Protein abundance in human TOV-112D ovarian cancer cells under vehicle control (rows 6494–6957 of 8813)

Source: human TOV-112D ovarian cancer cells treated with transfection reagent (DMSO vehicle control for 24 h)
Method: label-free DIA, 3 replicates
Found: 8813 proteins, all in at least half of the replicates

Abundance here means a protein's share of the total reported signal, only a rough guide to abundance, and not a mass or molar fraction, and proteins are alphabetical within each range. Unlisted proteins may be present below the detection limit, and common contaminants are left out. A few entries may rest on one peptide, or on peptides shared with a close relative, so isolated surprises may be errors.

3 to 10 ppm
Mitochondrial potassium channel ATP-binding subunit (ABCB8)
ATP-binding cassette sub-family C member 5 (ABCC5)
Lysosomal cobalamin transporter ABCD4 (ABCD4)
Alpha/beta hydrolase domain-containing protein 17B (ABHD17B)
Tyrosine-protein kinase ABL1 (ABL1)
Lysophosphatidic acid phosphatase type 6 (ACP6)
AarF domain-containing protein kinase 1 (ADCK1)
Adhesion G protein-coupled receptor B1 (ADGRB1)
Actin filament-associated protein 1 (AFAP1)
Protein argonaute-3 (AGO3)
Akirin-2 (AKIRIN2)
RAC-gamma serine/threonine-protein kinase (AKT3)
Delta-aminolevulinic acid dehydratase (ALAD)
UDP-N-acetylglucosamine transferase subunit ALG14 (ALG14)
Ankyrin repeat and EF-hand domain-containing protein 1 (ANKEF1)
Ankyrin repeat domain-containing protein 10 (ANKRD10)
Ankyrin repeat domain-containing protein 11 (ANKRD11)
Ankyrin repeat domain-containing protein 13A (ANKRD13A)
AP-1 complex-associated regulatory protein (AP1AR)
AP-3 complex subunit mu-2 (AP3M2)
AP-4 complex subunit epsilon-1 (AP4E1)
AP-5 complex subunit zeta-1 (AP5Z1)
Amyloid-beta A4 precursor protein-binding family A member 2 (APBA2)
Rho GTPase-activating protein 10 (ARHGAP10)
Rho GTPase-activating protein 19 (ARHGAP19)
Rho GTPase-activating protein 32 (ARHGAP32)
Rho GTPase-activating protein 39 (ARHGAP39)
Rho guanine nucleotide exchange factor 16 (ARHGEF16)
Rho guanine nucleotide exchange factor 39 (ARHGEF39)
ADP-ribosylation factor-like protein 10 (ARL10)
ADP-ribosylation factor-like protein 13B (ARL13B)
ADP-ribosylation factor-like protein 15 (ARL15)
ADP-ribosylation factor-like protein 4A (ARL4A)
Arylsulfatase K (ARSK)
Ataxin-7-like protein 3 (ATXN7L3)
Beta-1,4-galactosyltransferase 6 (B4GALT6)
Transcription regulator protein BACH1 (BACH1)
BAR/IMD domain-containing adapter protein 2-like 1 (BAIAP2L1)
Protein BANP (BANP)
BBSome complex member BBS7 (BBS7)
HMG box transcription factor BBX (BBX)
B-cell CLL/lymphoma 7 protein family member C (BCL7C)
Class E basic helix-loop-helix protein 40 (BHLHE40)
Protein bicaudal D homolog 1 (BICD1)
Bridging integrator 3 (BIN3)
Bridge-like lipid transfer protein family member 2 (BLTP2)
Bridge-like lipid transfer protein family member 3A (BLTP3A)
Biorientation of chromosomes in cell division protein 1 (BOD1)
Fanconi anemia group J protein (BRIP1)
Breast cancer metastasis-suppressor 1 (BRMS1)
BTB/POZ domain-containing protein 9 (BTBD9)
UPF0688 protein C1orf174 (C1orf174)
Protein C1orf43 (C1orf43)
Calpain-5 (CAPN5)
Protein CASC3 (CASC3)
Coiled-coil and C2 domain-containing protein 2A (CC2D2A)
Coiled-coil domain-containing protein 138 (CCDC138)
Coiled-coil domain-containing protein 28A (CCDC28A)
Coiled-coil domain-containing protein 71 (CCDC71)
Coiled-coil domain-containing protein 85C (CCDC85C)
Protein Daple (CCDC88C)
Coiled-coil domain-containing protein 90B, mitochondrial (CCDC90B)
Coiled-coil domain-containing protein 92 (CCDC92)
Cyclin-D1-binding protein 1 (CCNDBP1)
Centriolar coiled-coil protein of 110 kDa (CCP110)
Hsp90 co-chaperone Cdc37-like 1 (CDC37L1)
Cdc42 effector protein 5 (CDC42EP5)
Cell division cycle-associated protein 7 (CDCA7)
Cerebellar degeneration-related protein 2-like (CDR2L)
Centromere protein S (CENPS)
Centrosomal protein of 135 kDa (CEP135)
Centrosomal protein 20 (CEP20)
Centrosome-associated protein 350 (CEP350)
Centrosomal protein of 57 kDa (CEP57)
Ceramide synthase 1 (CERS1)
Chromodomain-helicase-DNA-binding protein 5 (CHD5)
Chromodomain-helicase-DNA-binding protein 9 (CHD9)
Chondroitin sulfate glucuronyltransferase (CHPF2)
Carbohydrate sulfotransferase 12 (CHST12)
Cytosolic iron-sulfur assembly component 3 (CIAO3)
Calcium and integrin-binding protein 1 (CIB1)
Cyclin-dependent kinase 2-interacting protein (CINP)
Cytoskeleton-associated protein 2-like (CKAP2L)
H(+)/Cl(-) exchange transporter 6 (CLCN6)
Protein CLEC16A (CLEC16A)
C-Maf-inducing protein (CMIP)
Metal transporter CNNM1 (CNNM1)
Cytochrome c oxidase assembly factor 5 (COA5)
Collagen alpha-1(II) chain (COL2A1)
Collagen alpha-1(IV) chain (COL4A1)
Coenzyme Q-binding protein COQ10 homolog B, mitochondrial (COQ10B)
Protein disulfide isomerase CRELD1 (CRELD1)
CBP80/20-dependent translation initiation factor (CTIF)
CUE domain-containing protein 1 (CUEDC1)
Pre-mRNA-splicing factor CWC25 homolog (CWC25)
Death-associated protein 1 (DAP)
DDB1- and CUL4-associated factor 4 (DCAF4)
Dendrin (DDN)
DENN domain-containing protein 1A (DENND1A)
C-myc promoter-binding protein (DENND4A)
DNA fragmentation factor subunit beta (DFFB)
Protein DGCR6L (DGCR6L)
Microprocessor complex subunit DGCR8 (DGCR8)
Dehydrogenase/reductase SDR family member 11 (DHRS11)
2-oxoadipate dehydrogenase complex component E1 (DHTKD1)
Divergent protein kinase domain 2A (DIPK2A)
Disks large-associated protein 4 (DLGAP4)
DnaJ homolog subfamily B member 2 (DNAJB2)
DnaJ homolog subfamily C member 30, mitochondrial (DNAJC30)
DNL-type zinc finger protein (DNLZ)
Dedicator of cytokinesis protein 5 (DOCK5)
Dolichol kinase (DOLK)
Protein downstream neighbor of Son (DONSON)
Diphthine--ammonia ligase (DPH6)
Diphthine methyltransferase (DPH7)
Dipeptidyl peptidase 4 (DPP4)
Dermatan-sulfate epimerase (DSE)
D-aminoacyl-tRNA deacylase 2 (DTD2)
Dual specificity protein phosphatase 14 (DUSP14)
Segment polarity protein dishevelled homolog DVL-3 (DVL3)
E3 ubiquitin-protein ligase DZIP3 (DZIP3)
Enoyl-CoA hydratase domain-containing protein 3, mitochondrial (ECHDC3)
ER degradation-enhancing alpha-mannosidase-like protein 1 (EDEM1)
EF-hand calcium-binding domain-containing protein 14 (EFCAB14)
RNA polymerase II elongation factor ELL (ELL)
Structure-specific endonuclease subunit EME1 (EME1)
Cytosolic endo-beta-N-acetylglucosaminidase (ENGASE)
Glutamate-rich protein 1 (ERICH1)
Steroid hormone receptor ERR1 (ESRRA)
ETS translocation variant 4 (ETV4)
Exonuclease 1 (EXO1)
FAS-associated death domain protein (FADD)
Protein FAM204A (FAM204A)
Protein FAM219A (FAM219A)
F-box/SPRY domain-containing protein 1 (FBXO45)
FGFR1 oncogene partner 2 (FGFR1OP2)
Formin-like protein 2 (FMNL2)
Protein FRA10AC1 (FRA10AC1)
FXYD domain-containing ion transport regulator 5 (FXYD5)
Frizzled-1 (FZD1)
GRB2-associated-binding protein 2 (GAB2)
GA-binding protein subunit beta-1 (GABPB1)
Polypeptide N-acetylgalactosaminyltransferase 10 (GALNT10)
Polypeptide N-acetylgalactosaminyltransferase 11 (GALNT11)
Polypeptide N-acetylgalactosaminyltransferase 4 (GALNT4)
Polypeptide N-acetylgalactosaminyltransferase 6 (GALNT6)
GAS2-like protein 3 (GAS2L3)
GTP cyclohydrolase 1 feedback regulatory protein (GCHFR)
Lysophospholipase D GDPD1 (GDPD1)
Guided entry of tail-anchored proteins factor 1 (GET1)
Gametogenetin-binding protein 2 (GGNBP2)
GRB10-interacting GYF protein 1 (GIGYF1)
GEM-interacting protein (GMIP)
Protein Aster-A (GRAMD1A)
GRAM domain-containing protein 2B (GRAMD2B)
GRAM domain-containing protein 4 (GRAMD4)
Glutathione S-transferase Mu 4 (GSTM4)
Glutathione S-transferase theta-1 (GSTT1)
Transcription factor IIIA (GTF3A)
Histone deacetylase 7 (HDAC7)
Histone deacetylase 8 (HDAC8)
Hereditary hemochromatosis protein (HFE)
Holliday junction recognition protein (HJURP)
Homer protein homolog 2 (HOMER2)
Protein Hook homolog 2 (HOOK2)
Homeobox protein Hox-C8 (HOXC8)
Intraflagellar transport protein 20 homolog (IFT20)
Intraflagellar transport protein 74 homolog (IFT74)
Inhibitor of growth protein 1 (ING1)
Inhibitor of growth protein 2 (ING2)
Inhibin beta A chain (INHBA)
Inositol polyphosphate 4-phosphatase type II (INPP4B)
Integrator complex subunit 15 (INTS15)
Integrator complex subunit 6-like (INTS6L)
Inositol hexakisphosphate kinase 2 (IP6K2)
IQ motif and SEC7 domain-containing protein 1 (IQSEC1)
Interferon regulatory factor 2 (IRF2)
Protein ITPRID2 (ITPRID2)
Inositol 1,4,5-trisphosphate receptor-interacting protein (ITPRIP)
Inositol 1,4,5-trisphosphate receptor-interacting protein-like 2 (ITPRIPL2)
Josephin-2 (JOSD2)
Protein JTB (JTB)
Kelch repeat and BTB domain-containing protein 4 (KBTBD4)
BTB/POZ domain-containing protein KCTD20 (KCTD20)
Protein KHNYN (KHNYN)
Dyslexia-associated protein KIAA0319-like protein (KIAA0319L)
Uncharacterized protein KIAA1143 (KIAA1143)
Kinesin-like protein KIF13B (KIF13B)
Kinesin-like protein KIF1B (KIF1B)
Krueppel-like factor 13 (KLF13)
Kelch-like protein 15 (KLHL15)
Kelch-like protein 7 (KLHL7)
KxDL motif-containing protein 1 (KXD1)
Ligand-dependent corepressor (LCOR)
LIM domain kinase 2 (LIMK2)
LIX1-like protein (LIX1L)
Lysosomal cobalamin transport escort protein LMBD1 (LMBRD1)
LIM domain transcription factor LMO4 (LMO4)
Leucine-rich repeat and calponin homology domain-containing protein 4 (LRCH4)
Leucine-rich repeat and fibronectin type-III domain-containing protein 3 (LRFN3)
Low-density lipoprotein receptor-related protein 10 (LRP10)
Leucine-rich repeat protein 1 (LRR1)
Leucine-rich repeat-containing protein 28 (LRRC28)
Leucine-rich repeat-containing protein 42 (LRRC42)
Volume-regulated anion channel subunit LRRC8C (LRRC8C)
Volume-regulated anion channel subunit LRRC8D (LRRC8D)
U7 snRNA-associated Sm-like protein LSm11 (LSM11)
Protein LTO1 homolog (LTO1)
Melanoma-associated antigen H1 (MAGEH1)
Mucosa-associated lymphoid tissue lymphoma translocation protein 1 (MALT1)
Epididymis-specific alpha-mannosidase (MAN2B2)
Glycoprotein endo-alpha-1,2-mannosidase-like protein (MANEAL)
Mitogen-activated protein kinase 7 (MAPK7)
Serine/threonine-protein kinase MARK1 (MARK1)
Megakaryocyte-associated tyrosine-protein kinase (MATK)
MAP3K12-binding inhibitory protein 1 (MBIP)
Meiosis-specific with OB domain-containing protein (MEIOB)
Maternal embryonic leucine zipper kinase (MELK)
Mesoderm-specific transcript homolog protein (MEST)
RNA-binding protein MEX3B (MEX3B)
RNA-binding E3 ubiquitin-protein ligase MEX3C (MEX3C)
Malignant fibrous histiocytoma-amplified sequence 1 (MFHAS1)
Lysosomal dipeptide transporter MFSD1 (MFSD1)
Uroporphyrinogen-III synthase (Mgu)
Protein AF-10 (MLLT10)
MLX-interacting protein (MLXIP)
Methylmalonic aciduria type A protein, mitochondrial (MMAA)
MOB kinase activator 3A (MOB3A)
Mitochondrial inner membrane protein Mpv17 (MPV17)
Ras-related protein M-Ras (MRAS)
Maestro heat-like repeat-containing protein family member 1 (MROH1)
Magnesium transporter MRS2 homolog, mitochondrial (MRS2)
Myb/SANT-like DNA-binding domain-containing protein 2 (MSANTD2)
Myb/SANT-like DNA-binding domain-containing protein 7 (MSANTD7)
RNA-binding protein Musashi homolog 1 (MSI1)
Mdm2-binding protein (MTBP)
Methionyl-tRNA formyltransferase, mitochondrial (MTFMT)
Mitochondrial fission regulator 2 (MTFR2)
Translation initiation factor IF-3, mitochondrial (MTIF3)
Myotubularin-related protein 12 (MTMR12)
Phosphatidylinositol-3,5-bisphosphate 3-phosphatase MTMR3 (MTMR3)
Peptide chain release factor 1, mitochondrial (MTRF1)
NEDD4-binding protein 2 (N4BP2)
NGFI-A-binding protein 1 (NAB1)
N-acetylglucosamine-1-phosphodiester alpha-N-acetylglucosaminidase (NAGPA)
N-acylneuraminate-9-phosphatase (NANP)
Nuclear receptor coactivator 3 (NCOA3)
NADPH-dependent diflavin oxidoreductase 1 (NDOR1)
Bifunctional heparan sulfate N-deacetylase/N-sulfotransferase 1 (NDST1)
Arginine-hydroxylase NDUFAF5, mitochondrial (NDUFAF5)
Nebulette (NEBL)
Nuclear factor of activated T-cells, cytoplasmic 3 (NFATC3)
Neuroligin-3 (NLGN3)
Nucleoside diphosphate kinase 6 (NME6)
Neurogenic locus notch homolog protein 3 (NOTCH3)
Nuclear receptor-binding factor 2 (NRBF2)
Neurogranin (NRGN)
Protein N-terminal glutamine amidohydrolase (NTAQ1)
Endonuclease III-like protein 1 (NTHL1)
Iron-sulfur cluster transfer protein NUBPL (NUBPL)
Mitochondrial coenzyme A diphosphatase NUDT8 (NUDT8)
Outer dense fiber protein 2 (ODF2)
N-glycosylase/DNA lyase (OGG1)
Noelin-2 (OLFM2)
Optic atrophy 3 protein (OPA3)
Oxysterol-binding protein-related protein 2 (OSBPL2)
Oxysterol-binding protein-related protein 5 (OSBPL5)
Polyadenylate-binding protein 3 (PABPC3)
Protein-arginine deiminase type-2 (PADI2)
PAN2-PAN3 deadenylation complex subunit PAN3 (PAN3)
Pecanex-like protein 1 (PCNX1)
Pecanex-like protein 3 (PCNX3)
3',5'-cyclic-AMP phosphodiesterase 4D (PDE4D)
[Pyruvate dehydrogenase (acetyl-transferring)] kinase isozyme 2, mitochondrial (PDK2)
[Pyruvate dehydrogenase [acetyl-transferring]]-phosphatase 2, mitochondrial (PDP2)
Retrotransposon-derived protein PEG10 (PEG10)
Peroxisome biogenesis factor 10 (PEX10)
Glucose 1,6-bisphosphate synthase (PGM2L1)
Phagosome assembly factor 1 (PHAF1)
PHD finger protein 1 (PHF1)
PHD finger protein 12 (PHF12)
Phosphorylase b kinase regulatory subunit alpha, liver isoform (PHKA2)
E3 SUMO-protein ligase PIAS1 (PIAS1)
Piezo-type mechanosensitive ion channel component 1 (PIEZO1)
Phosphatidylinositol 4-phosphate 3-kinase C2 domain-containing subunit beta (PIK3C2B)
Phosphatidylinositol 4,5-bisphosphate 3-kinase catalytic subunit alpha isoform (PIK3CA)
Phosphatidylinositol 4,5-bisphosphate 3-kinase catalytic subunit beta isoform (PIK3CB)
Phosphatidylserine decarboxylase proenzyme, mitochondrial (PISD)
Pyruvate kinase PKLR (PKLR)
Phospholipase D2 (PLD2)
Pleckstrin homology domain-containing family F member 1 (PLEKHF1)
Pleckstrin homology domain-containing family G member 2 (PLEKHG2)
Phospholipid scramblase 1 (PLSCR1)
Phosphomannomutase 1 (PMM1)
Podocalyxin-like protein 2 (PODXL2)
DNA polymerase eta (POLH)
Protein O-mannosyl-transferase 2 (POMT2)
Apoptosis-stimulating of p53 protein 1 (PPP1R13B)
Serine/threonine-protein phosphatase 2A regulatory subunit B'' subunit alpha (PPP2R3A)
PR domain zinc finger protein 1 (PRDM1)
PR domain zinc finger protein 15 (PRDM15)
PR domain zinc finger protein 2 (PRDM2)
Proline-rich protein 12 (PRR12)
Proline-rich protein 14 (PRR14)
Proline-rich protein 36 (PRR36)
Prostamide/prostaglandin F synthase (PRXL2B)
Peroxiredoxin-like 2C (PRXL2C)
Phosphatidylinositol 3,4,5-trisphosphate 3-phosphatase and dual-specificity protein phosphatase PTEN (PTEN)
PWWP domain-containing protein 2B (PWWP2B)
R3H and coiled-coil domain-containing protein 1 (R3HCC1)
R3H domain-containing protein 2 (R3HDM2)
Rab11 family-interacting protein 5 (RAB11FIP5)
Ras-related protein Rab-33B (RAB33B)
Guanine nucleotide exchange factor for Rab-3A (RAB3IL1)
Rab-like protein 2A (RABL2A/RABL2B)
Helicase ARIP4 (RAD54L2)
Ras GTPase-activating protein 2 (RASA2)
Retinoblastoma-like protein 1 (RBL1)
Probable RNA-binding protein 23 (RBM23)
Roquin-2 (RC3H2)
Transcription factor RelB (RELB)
RNA exonuclease 1 homolog (REXO1)
E3 ubiquitin-protein ligase RFWD3 (RFWD3)
DNA-binding protein RFX7 (RFX7)
Rhomboid-related protein 4 (RHBDD1)
Receptor-interacting serine/threonine-protein kinase 2 (RIPK2)
E3 ubiquitin-protein ligase RLIM (RLIM)
E3 ubiquitin-protein ligase RNF10 (RNF10)
E3 ubiquitin-protein ligase RNF4 (RNF4)
E3 ubiquitin-protein ligase RNF8 (RNF8)
Retinitis pigmentosa 9 protein (RP9)
Putative RNA polymerase II subunit B1 CTD phosphatase RPAP2 (RPAP2)
Ribosomal protein S6 kinase alpha-4 (RPS6KA4)
Radical S-adenosyl methionine domain-containing protein 1, mitochondrial (RSAD1)
RUN domain-containing protein 1 (RUNDC1)
Runt-related transcription factor 2 (RUNX2)
Retinoic acid receptor RXR-alpha (RXRA)
SAM and SH3 domain-containing protein 1 (SASH1)
Myotubularin-related protein 13 (SBF2)
Protein-associating with the carboxyl-terminal domain of ezrin (SCYL3)
Epimerase family protein SDR39U1 (SDR39U1)
SEC14-like protein 2 (SEC14L2)
SEC14-like protein 4 (SEC14L4)
Selenoprotein M (SELENOM)
Semaphorin-3D (SEMA3D)
Plasma protease C1 inhibitor (SERPING1)
Beta-sarcoglycan (SGCB)
SH3 domain-containing kinase-binding protein 1 (SH3KBP1)
NAD-dependent protein deacylase sirtuin-5, mitochondrial (SIRT5)
Homeobox protein SIX5 (SIX5)
Solute carrier family 15 member 4 (SLC15A4)
Sodium-dependent phosphate transporter 2 (SLC20A2)
Solute carrier family 25 member 16 (SLC25A16)
Mitochondrial S-adenosylmethionine carrier protein (SLC25A26)
Equilibrative nucleoside transporter 2 (SLC29A2)
Proton-coupled amino acid transporter 1 (SLC36A1)
Zinc transporter ZIP11 (SLC39A11)
Solute carrier family 41 member 3 (SLC41A3)
SLIT and NTRK-like protein 6 (SLITRK6)
Essential MCU regulator, mitochondrial (SMDT1)
Small integral membrane protein 12 (SMIM12)
E3 ubiquitin-protein ligase SMURF1 (SMURF1)
Protein-lysine N-methyltransferase SMYD4 (SMYD4)
Sorting nexin-13 (SNX13)
Sorting nexin-14 (SNX14)
Sorting nexin-18 (SNX18)
Sorting nexin-30 (SNX30)
Transcription factor Sp2 (SP2)
Sphingosine kinase 2 (SPHK2)
Spindle and centriole-associated protein 1 (SPICE1)
Stathmin-3 (STMN3)
Serine/threonine/tyrosine-interacting protein (STYX)
Synaptojanin-1 (SYNJ1)
Transcriptional adapter 2-beta (TADA2B)
Transcription initiation factor TFIID subunit 9 (TAF9)
tRNA (guanosine(18)-2'-O)-methyltransferase TARBP1 (TARBP1)
Threonine--tRNA ligase 2, cytoplasmic (TARS3)
TBC1 domain family member 10A (TBC1D10A)
TBC1 domain family member 25 (TBC1D25)
TBC1 domain family member 31 (TBC1D31)
TBC1 domain family member 9 (TBC1D9)
Transcription elongation factor A protein-like 8 (TCEAL8)
Transcription elongation factor A N-terminal and central domain-containing protein 2 (TCEANC2)
Transcriptional enhancer factor TEF-3 (TEAD4)
Tectonin beta-propeller repeat-containing protein 1 (TECPR1)
CST complex subunit TEN1 (TEN1)
Poly(A) RNA polymerase GLD2 (TENT2)
Telomeric repeat-binding factor 1 (TERF1)
Transcription factor AP-4 (TFAP4)
Transcription factor E3 (TFE3)
Homeobox protein TGIF1 (TGIF1)
Trans-Golgi network integral membrane protein 2 (TGOLN2)
Peroxynitrite isomerase THAP4 (THAP4)
U6 snRNA (guanine-N(2))-methyltransferase THUMPD2 (THUMPD2)
Tigger transposable element-derived protein 1 (TIGD1)
TLC domain-containing protein 1 (TLCD1)
Transducin-like enhancer protein 3 (TLE3)
Delta(14)-sterol reductase TM7SF2 (TM7SF2)
Transmembrane protein 106C (TMEM106C)
Transmembrane protein 164 (TMEM164)
Transmembrane protein 179B (TMEM179B)
Transmembrane protein 243 (TMEM243)
Transmembrane protein 248 (TMEM248)
Troponin C, slow skeletal and cardiac muscles (TNNC1)
DNA topoisomerase 2-binding protein 1 (TOPBP1)
TRAF3-interacting protein 1 (TRAF3IP1)
E3 ubiquitin-protein ligase TRAF7 (TRAF7)
Triple QxxK/R motif-containing protein (TRIQK)
tRNA (uracil-5-)-methyltransferase homolog B (TRMT2B)
tRNA selenocysteine 1-associated protein 1 (TRNAU1AP)
tRNA-splicing endonuclease subunit Sen2 (TSEN2)
Tetratricopeptide repeat protein 17 (TTC17)
Tetratricopeptide repeat protein 7B (TTC7B)
Terminal uridylyltransferase 7 (TUT7)
Peroxisomal leader peptide-processing protease (TYSND1)
S-adenosyl-L-methionine-dependent tRNA 4-demethylwyosine synthase TYW1 (TYW1)
Ubiquitin-associated and SH3 domain-containing protein B (UBASH3B)
NEDD8-conjugating enzyme UBE2F (UBE2F)
Ubinuclein-2 (UBN2)
UBX domain-containing protein 2A (UBXN2A)
UL16-binding protein 3 (ULBP3)
Ubiquitin carboxyl-terminal hydrolase 30 (USP30)
Ubiquitin carboxyl-terminal hydrolase 42 (USP42)
Ubiquitin carboxyl-terminal hydrolase 46 (USP46)
Vesicle-associated membrane protein 4 (VAMP4)
Guanine nucleotide exchange factor VAV2 (VAV2)
Transcription cofactor vestigial-like protein 4 (VGLL4)
Vacuolar protein sorting-associated protein 37B (VPS37B)
Vesicle transport through interaction with t-SNAREs homolog 1A (VTI1A)
von Willebrand factor A domain-containing protein 1 (VWA1)
WD repeat domain phosphoinositide-interacting protein 4 (WDR45)
GATOR2 complex protein WDR59 (WDR59)
Wee1-like protein kinase (WEE1)
WAS/WASL-interacting protein family member 1 (WIPF1)
ATPase WRNIP1 (WRNIP1)
NEDD4-like E3 ubiquitin-protein ligase WWP1 (WWP1)
Solute carrier family 53 member 1 (XPR1)
Ubiquitin thioesterase OTU1 (YOD1)
Zinc finger and BTB domain-containing protein 11 (ZBTB11)
Zinc finger and BTB domain-containing protein 21 (ZBTB21)
Zinc finger and BTB domain-containing protein 41 (ZBTB41)
Zinc finger and BTB domain-containing protein 43 (ZBTB43)
Zinc finger C4H2 domain-containing protein (ZC4H2)
Zinc finger CCHC-type and RNA-binding motif-containing protein 1 (ZCRB1)
Palmitoyltransferase ZDHHC17 (ZDHHC17)
Palmitoyltransferase ZDHHC3 (ZDHHC3)
Palmitoyltransferase ZDHHC7 (ZDHHC7)
Zinc finger X-chromosomal protein (ZFX)
Zinc fingers and homeoboxes protein 1 (ZHX1)
Zinc finger matrin-type protein 5 (ZMAT5)
Zinc finger protein OZF (ZNF146)
Zinc finger protein 268 (ZNF268)
Zinc finger protein 273 (ZNF273)
Zinc finger protein 362 (ZNF362)
Zinc finger protein 385A (ZNF385A)
Zinc finger protein 511 (ZNF511)
Zinc finger protein 581 (ZNF581)
Zinc finger protein 629 (ZNF629)
Zinc finger protein 668 (ZNF668)
Zinc finger protein 689 (ZNF689)
Zinc finger protein 740 (ZNF740)
Zinc finger protein 8 (ZNF8)
Zinc finger protein 800 (ZNF800)
Zinc finger and SCAN domain-containing protein 18 (ZSCAN18)